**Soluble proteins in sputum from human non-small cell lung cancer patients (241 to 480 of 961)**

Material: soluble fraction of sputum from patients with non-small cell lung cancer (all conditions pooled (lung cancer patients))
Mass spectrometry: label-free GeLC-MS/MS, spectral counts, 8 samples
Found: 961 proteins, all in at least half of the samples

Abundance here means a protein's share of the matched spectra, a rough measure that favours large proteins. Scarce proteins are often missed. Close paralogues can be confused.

rank	gene	accession	protein name	share (%)	detected in
241	ECM1	Q16610	Extracellular matrix protein 1	0.054	7/8
242	IGKV2D-28	P01615	Immunoglobulin kappa variable 2D-28	0.054	8/8
243	LDHB	P07195	L-lactate dehydrogenase B chain	0.053	8/8
244	SPRR2D	P22532	Small proline-rich protein 2D	0.053	8/8
245	FAM3D	Q96BQ1	Protein FAM3D	0.053	7/8
246	YWHAB	P31946	14-3-3 protein beta/alpha	0.052	8/8
247	IGHG4	P01861	Immunoglobulin heavy constant gamma 4	0.051	8/8
248	SPRR1B	P22528	Cornifin-B	0.051	8/8
249	APOD	P05090	Apolipoprotein D	0.051	8/8
250	CRABP2	P29373	Cellular retinoic acid-binding protein 2	0.051	7/8
251	SDCBP	O00560	Syntenin-1	0.051	8/8
252	IL36A	Q9UHA7	Interleukin-36 alpha	0.05	7/8
253	MDH1	P40925	Malate dehydrogenase, cytoplasmic	0.05	8/8
254	PYGL	P06737	Glycogen phosphorylase, liver form	0.05	7/8
255	IGFBP7	Q16270	Insulin-like growth factor-binding protein 7	0.05	8/8
256	CAPZB	P47756	F-actin-capping protein subunit beta	0.049	8/8
257	C6	P13671	Complement component C6	0.049	7/8
258	NUCB1	Q02818	Nucleobindin-1	0.049	8/8
259	CALR	P27797	Calreticulin	0.049	8/8
260	KNG1	P01042	Kininogen-1	0.049	8/8
261	ASAH1	Q13510	Acid ceramidase	0.049	8/8
262	UBA1	P22314	Ubiquitin-like modifier-activating enzyme 1	0.049	8/8
263	ALDH3B1	P43353	Aldehyde dehydrogenase family 3 member B1	0.048	7/8
264	PNP	P00491	Purine nucleoside phosphorylase	0.048	7/8
265	SH3BGRL	O75368	Adapter SH3BGRL	0.048	8/8
266	MYL6	P60660	Myosin light polypeptide 6	0.047	8/8
267	S100A6	P06703	Protein S100-A6	0.047	8/8
268	DPP4	P27487	Dipeptidyl peptidase 4	0.047	8/8
269	CD9	P21926	CD9 antigen	0.047	8/8
270	HSP90AB1	P08238	Heat shock protein HSP 90-beta	0.047	8/8
271	MNDA	P41218	Myeloid cell nuclear differentiation antigen	0.047	7/8
272	CORO1A	P31146	Coronin-1A	0.046	8/8
273	SBSN	Q6UWP8	Suprabasin	0.046	7/8
274	ANXA3	P12429	Annexin A3	0.046	7/8
275	IGLV1-47	P01700	Immunoglobulin lambda variable 1-47	0.045	8/8
276	CTSG	P08311	Cathepsin G	0.045	8/8
277	HMGB2	P26583	High mobility group protein B2	0.045	8/8
278	RAB7A	P51149	Ras-related protein Rab-7a	0.045	7/8
279	H3C15/H3-4/H3-3A/…	Q71DI3	Histone H3.2	0.044	8/8
280	DSG1	Q02413	Desmoglein-1	0.044	8/8
281	BASP1	P80723	Brain acid soluble protein 1	0.044	8/8
282	COTL1	Q14019	Coactosin-like protein	0.044	8/8
283	CAPN1	P07384	Calpain-1 catalytic subunit	0.044	8/8
284	NAGK	Q9UJ70	N-acetyl-D-glucosamine kinase	0.044	7/8
285	CPE	P16870	Carboxypeptidase E	0.044	8/8
286	ITIH2	P19823	Inter-alpha-trypsin inhibitor heavy chain H2	0.044	6/8
287	AHSG	P02765	Alpha-2-HS-glycoprotein	0.044	8/8
288	PLS3	P13797	Plastin-3	0.044	8/8
289	CEACAM5	P06731	Cell adhesion molecule CEACAM5	0.044	8/8
290	PRB3	Q04118	Basic salivary proline-rich protein 3	0.043	7/8
291	ARHGDIA	P52565	Rho GDP-dissociation inhibitor 1	0.043	8/8
292	CAPZA1	P52907	F-actin-capping protein subunit alpha-1	0.043	8/8
293	IDH1	O75874	Isocitrate dehydrogenase [NADP] cytoplasmic	0.043	8/8
294	SCGB2A1	O75556	Mammaglobin-B	0.043	8/8
295	PYCARD	Q9ULZ3	Apoptosis-associated speck-like protein containing a CARD	0.042	8/8
296	GSTO1	P78417	Glutathione S-transferase omega-1	0.042	8/8
297	VCP	P55072	Transitional endoplasmic reticulum ATPase	0.041	8/8
298	RNASET2	O00584	Ribonuclease T2	0.041	8/8
299	CLIC6	Q96NY7	Chloride intracellular channel protein 6	0.041	7/8
300	TPPP3	Q9BW30	Tubulin polymerization-promoting protein family member 3	0.041	7/8
301	UBE2N	P61088	Ubiquitin-conjugating enzyme E2 N	0.04	8/8
302	CIB1	Q99828	Calcium and integrin-binding protein 1	0.04	8/8
303	FOLR1	P15328	Folate receptor alpha	0.04	8/8
304	SELENBP1	Q13228	Methanethiol oxidase	0.04	8/8
305	ATP5F1B	P06576	ATP synthase F(1) complex subunit beta, mitochondrial	0.04	7/8
306	KLK10	O43240	Kallikrein-10	0.039	7/8
307	RNASE4	P34096	Ribonuclease 4	0.039	8/8
308	PDIA6	Q15084	Protein disulfide-isomerase A6	0.039	8/8
309	FBP1	P09467	Fructose-1,6-bisphosphatase 1	0.039	6/8
310	SERPINB6	P35237	Serpin B6	0.038	8/8
311	OPRPN	Q99935	Opiorphin prepropeptide	0.038	8/8
312	GLRX	P35754	Glutaredoxin-1	0.038	8/8
313	AZU1	P20160	Azurocidin	0.038	8/8
314	ARPC4	P59998	Actin-related protein 2/3 complex subunit 4	0.038	8/8
315	CD14	P08571	Monocyte differentiation antigen CD14	0.037	7/8
316	CES2	O00748	Cocaine esterase	0.037	6/8
317	PRDX2	P32119	Peroxiredoxin-2	0.037	8/8
318	GANAB	Q14697	Neutral alpha-glucosidase AB	0.037	8/8
319	NPEPPS	P55786	Puromycin-sensitive aminopeptidase	0.037	7/8
320	GSTA2/GSTA3/GSTA5	P09210	Glutathione S-transferase A2	0.037	8/8
321	EEF1G	P26641	Elongation factor 1-gamma	0.036	8/8
322	EEF2	P13639	Elongation factor 2	0.036	7/8
323	ARPC3	O15145	Actin-related protein 2/3 complex subunit 3	0.036	8/8
324	PLIN3	O60664	Perilipin-3	0.036	8/8
325	IGHV3-33	P01772	Immunoglobulin heavy variable 3-33	0.036	8/8
326	EIF5A/EIF5A2/EIF5AL1	P63241	Eukaryotic translation initiation factor 5A-1	0.035	8/8
327	UBE2L3	P68036	Ubiquitin-conjugating enzyme E2 L3	0.035	8/8
328	CAB39	Q9Y376	Calcium-binding protein 39	0.034	8/8
329	GOT1	P17174	Aspartate aminotransferase, cytoplasmic	0.034	7/8
330	GALNT6	Q8NCL4	Polypeptide N-acetylgalactosaminyltransferase 6	0.034	7/8
331	DDT/DDTL	P30046	D-dopachrome decarboxylase	0.034	7/8
332	LYPD3	O95274	Ly6/PLAUR domain-containing protein 3	0.033	8/8
333	FUT3/FUT5	P21217	3-galactosyl-N-acetylglucosaminide 4-alpha-L-fucosyltransferase FUT3	0.033	8/8
334	ACTA1/ACTC1/ACTG2/…	P68133	Actin, alpha skeletal muscle	0.033	8/8
335	EFHD2	Q96C19	EF-hand domain-containing protein D2	0.033	8/8
336	TPP1	O14773	Tripeptidyl-peptidase 1	0.033	8/8
337	PGLS	O95336	6-phosphogluconolactonase	0.032	8/8
338	PSMA7/PSMA8	O14818	Proteasome subunit alpha type-7	0.032	7/8
339	GLG1	Q92896	Golgi apparatus protein 1	0.032	8/8
340	CLCA4	Q14CN2	Calcium-activated chloride channel regulator 4	0.032	5/8
341	VMO1	Q7Z5L0	Vitelline membrane outer layer protein 1 homolog	0.032	5/8
342	PCBP1	Q15365	Poly(rC)-binding protein 1	0.032	8/8
343	LACRT	Q9GZZ8	Extracellular glycoprotein lacritin	0.032	6/8
344	HEXB	P07686	Beta-hexosaminidase subunit beta	0.032	8/8
345	ITIH4	Q14624	Inter-alpha-trypsin inhibitor heavy chain H4	0.031	6/8
346	CFD	P00746	Complement factor D	0.031	8/8
347	GLTP	Q9NZD2	Glycolipid transfer protein	0.031	8/8
348	EFEMP1	Q12805	EGF-containing fibulin-like extracellular matrix protein 1	0.03	7/8
349	SH3BGRL2	Q9UJC5	SH3 domain-binding glutamic acid-rich-like protein 2	0.03	7/8
350	IGLV3-19	P01714	Immunoglobulin lambda variable 3-19	0.03	8/8
351	TMC5	Q6UXY8	Transmembrane channel-like protein 5	0.03	5/8
352	SERPINB4	P48594	Serpin B4	0.03	8/8
353	ATRN	O75882	Attractin	0.03	8/8
354	HSPE1	P61604	10 kDa heat shock protein, mitochondrial	0.029	8/8
355	RBP4	P02753	Retinol-binding protein 4	0.029	8/8
356	S100A2	P29034	Protein S100-A2	0.029	7/8
357	AGT	P01019	Angiotensinogen	0.029	8/8
358	RNASE3	P12724	Eosinophil cationic protein	0.029	6/8
359	PGM2	Q96G03	Phosphopentomutase	0.029	8/8
360	TBCA	O75347	Tubulin-specific chaperone A	0.029	8/8
361	PTGDS	P41222	Prostaglandin-H2 D-isomerase	0.028	8/8
362	TNC	P24821	Tenascin	0.028	5/8
363	RPL12	P30050	Large ribosomal subunit protein uL11	0.028	6/8
364	CES1	P23141	Liver carboxylesterase 1	0.028	8/8
365	PSME1	Q06323	Proteasome activator complex subunit 1	0.028	8/8
366	ANG	P03950	Angiogenin	0.027	8/8
367	HRG	P04196	Histidine-rich glycoprotein	0.027	7/8
368	ANXA5	P08758	Annexin A5	0.027	6/8
369	PARK7	Q99497	Parkinson disease protein 7	0.027	8/8
370	TXNDC17	Q9BRA2	Thioredoxin domain-containing protein 17	0.027	8/8
371	CDC42	P60953	Cell division control protein 42 homolog	0.027	8/8
372	CALML5	Q9NZT1	Calmodulin-like protein 5	0.027	7/8
373	TMPRSS11E	Q9UL52	Transmembrane protease serine 11E	0.027	6/8
374	PDIA4	P13667	Protein disulfide-isomerase A4	0.027	8/8
375	PLBD1	Q6P4A8	Phospholipase B-like 1	0.027	8/8
376	PLG	P00747	Plasminogen	0.027	6/8
377	UBE2V1	Q13404	Ubiquitin-conjugating enzyme E2 variant 1	0.027	8/8
378	HNRNPD	Q14103	Heterogeneous nuclear ribonucleoprotein D0	0.027	8/8
379	CEACAM6	P40199	Cell adhesion molecule CEACAM6	0.027	8/8
380	GLIPR2	Q9H4G4	Golgi-associated plant pathogenesis-related protein 1	0.027	7/8
381	NAMPT	P43490	Nicotinamide phosphoribosyltransferase	0.027	8/8
382	CD55	P08174	Complement decay-accelerating factor	0.026	8/8
383	BPI	P17213	Bactericidal permeability-increasing protein	0.026	6/8
384	GNAI2	P04899	Guanine nucleotide-binding protein G(i) subunit alpha-2	0.026	7/8
385	IGKV1D-12	P01611	Immunoglobulin kappa variable 1D-12	0.026	8/8
386	S100A4	P26447	Protein S100-A4	0.026	8/8
387	VAT1	Q99536	Synaptic vesicle membrane protein VAT-1 homolog	0.026	7/8
388	NCCRP1	Q6ZVX7	F-box only protein 50	0.026	7/8
389	PSCA	O43653	Prostate stem cell antigen	0.026	5/8
390	MMP8	P22894	Neutrophil collagenase	0.025	7/8
391	GGH	Q92820	Gamma-glutamyl hydrolase	0.025	8/8
392	YWHAH	Q04917	14-3-3 protein eta	0.025	7/8
393	OLFM4	Q6UX06	Olfactomedin-4	0.025	6/8
394	FTL	P02792	Ferritin light chain	0.025	6/8
395	RNH1	P13489	Ribonuclease inhibitor	0.025	8/8
396	IGHD	P01880	Immunoglobulin heavy constant delta	0.025	5/8
397	C5	P01031	Complement C5	0.025	6/8
398	TMPRSS11D	O60235	Transmembrane protease serine 11D	0.024	6/8
399	IL36RN	Q9UBH0	Interleukin-36 receptor antagonist protein	0.024	6/8
400	ALDOC	P09972	Fructose-bisphosphate aldolase C	0.024	7/8
401	CHI3L2	Q15782	Chitinase-3-like protein 2	0.024	7/8
402	TYMP	P19971	Thymidine phosphorylase	0.024	8/8
403	YWHAQ	P27348	14-3-3 protein theta	0.024	8/8
404	GRB2	P62993	Growth factor receptor-bound protein 2	0.024	8/8
405	DPP7	Q9UHL4	Dipeptidyl peptidase 2	0.024	8/8
406	HOPX	Q9BPY8	Homeodomain-only protein	0.023	6/8
407	RAB1B/RAB1A	Q9H0U4	Ras-related protein Rab-1B	0.023	8/8
408	SERPINF2	P08697	Alpha-2-antiplasmin	0.023	8/8
409	IGLC3	P0CG06	Ig lambda-3 chain C regions	0.023	8/8
410	WDR1	O75083	WD repeat-containing protein 1	0.023	7/8
411	DSTN	P60981	Destrin	0.023	7/8
412	PSMA1	P25786	Proteasome subunit alpha type-1	0.023	7/8
413	IGLV1-51	P01701	Immunoglobulin lambda variable 1-51	0.023	8/8
414	AKR1A1	P14550	Aldo-keto reductase family 1 member A1	0.023	7/8
415	AHCY	P23526	Adenosylhomocysteinase	0.023	6/8
416	ITLN1	Q8WWA0	Intelectin-1	0.022	7/8
417	SPRR2E	P22531	Small proline-rich protein 2E	0.022	5/8
418	ST6GALNAC1	Q9NSC7	Alpha-N-acetylgalactosaminide alpha-2,6-sialyltransferase 1	0.022	7/8
419	ITGAM	P11215	Integrin alpha-M	0.022	7/8
420	APOA2	P02652	Apolipoprotein A-II	0.022	6/8
421	ITIH1	P19827	Inter-alpha-trypsin inhibitor heavy chain H1	0.022	5/8
422	GNB1	P62873	Guanine nucleotide-binding protein G(I)/G(S)/G(T) subunit beta-1	0.022	6/8
423	RPLP2	P05387	Large ribosomal subunit protein P2	0.022	8/8
424	CHI3L1	P36222	Chitinase-3-like protein 1	0.022	8/8
425	RPSA	P08865	Small ribosomal subunit protein uS2	0.022	8/8
426	CHAD	O15335	Chondroadherin	0.022	6/8
427	MAPK1	P28482	Mitogen-activated protein kinase 1	0.022	7/8
428	SMR3B	P02814	Submaxillary gland androgen-regulated protein 3B	0.021	8/8
429	AKR1B10	O60218	Aldo-keto reductase family 1 member B10	0.021	7/8
430	GAA	P10253	Lysosomal alpha-glucosidase	0.021	7/8
431	MTPN	P58546	Myotrophin	0.021	8/8
432	SMIM22	K7EJ46	Small integral membrane protein 22	0.021	8/8
433	COL6A1	P12109	Collagen alpha-1(VI) chain	0.021	8/8
434	SPTAN1	Q13813	Spectrin alpha chain, non-erythrocytic 1	0.021	6/8
435	PI3	P19957	Elafin	0.021	7/8
436	CDA	P32320	Cytidine deaminase	0.021	7/8
437	PSMB2	P49721	Proteasome subunit beta type-2	0.021	7/8
438	APOE	P02649	Apolipoprotein E	0.021	8/8
439	GNA11	P29992	Guanine nucleotide-binding protein subunit alpha-11	0.02	6/8
440	SCGB1D1	O95968	Secretoglobin family 1D member 1	0.02	6/8
441	PGLYRP2	Q96PD5	N-acetylmuramoyl-L-alanine amidase	0.02	5/8
442	AMBP	P02760	Protein AMBP	0.02	8/8
443	PODXL	O00592	Podocalyxin	0.02	8/8
444	PSMA3	P25788	Proteasome subunit alpha type-3	0.02	7/8
445	FKBP1A	P62942	Peptidyl-prolyl cis-trans isomerase FKBP1A	0.02	8/8
446	NQO1	P15559	NAD(P)H dehydrogenase [quinone] 1	0.02	8/8
447	SERPINA5	P05154	Plasma serine protease inhibitor	0.02	7/8
448	RALY	Q9UKM9	RNA-binding protein Raly	0.02	6/8
449	RAN	P62826	GTP-binding nuclear protein Ran	0.02	8/8
450	TMC4	Q7Z404	Voltage-gated chloride channel TMC4	0.019	6/8
451	LGALS1	P09382	Galectin-1	0.019	8/8
452	RAB10	P61026	Ras-related protein Rab-10	0.019	8/8
453	HNRNPK	P61978	Heterogeneous nuclear ribonucleoprotein K	0.019	7/8
454	SOD2	P04179	Superoxide dismutase [Mn], mitochondrial	0.019	6/8
455	APOA4	P06727	Apolipoprotein A-IV	0.019	6/8
456	CAPNS1	P04632	Calpain small subunit 1	0.019	7/8
457	GCA	P28676	Grancalcin	0.018	8/8
458	APCS	P02743	Serum amyloid P-component	0.018	8/8
459	TFF1	P04155	Trefoil factor 1	0.018	6/8
460	IGHV1-2	P23083	Immunoglobulin heavy variable 1-2	0.018	8/8
461	HEBP2	Q9Y5Z4	Heme-binding protein 2	0.018	8/8
462	CPD	O75976	Carboxypeptidase D	0.018	6/8
463	TWF2	Q6IBS0	Twinfilin-2	0.018	7/8
464	TXNDC5	Q8NBS9	Thioredoxin domain-containing protein 5	0.018	8/8
465	PSMA6	P60900	Proteasome subunit alpha type-6	0.018	8/8
466	VASP	P50552	Vasodilator-stimulated phosphoprotein	0.018	5/8
467	HSP90B1	P14625	Endoplasmin	0.018	7/8
468	CYRIB	Q9NUQ9	CYFIP-related Rac1 interactor B	0.018	6/8
469	RAP1B/RAP1BL	P61224	Ras-related protein Rap-1b	0.018	7/8
470	SERPINB10	P48595	Serpin B10	0.018	7/8
471	NRDC	O43847	Nardilysin	0.017	6/8
472	SOD3	P08294	Extracellular superoxide dismutase [Cu-Zn]	0.017	8/8
473	UGP2	Q16851	UTP--glucose-1-phosphate uridylyltransferase	0.017	7/8
474	S100A10	P60903	Protein S100-A10	0.017	7/8
475	CFI	P05156	Complement factor I	0.017	6/8
476	MANBA	O00462	Beta-mannosidase	0.017	5/8
477	LMNB1	P20700	Lamin-B1	0.017	7/8
478	CANT1	Q8WVQ1	Soluble calcium-activated nucleotidase 1	0.017	8/8
479	ERP29	P30040	Endoplasmic reticulum resident protein 29	0.017	8/8
480	SPINT1	O43278	Kunitz-type protease inhibitor 1	0.017	7/8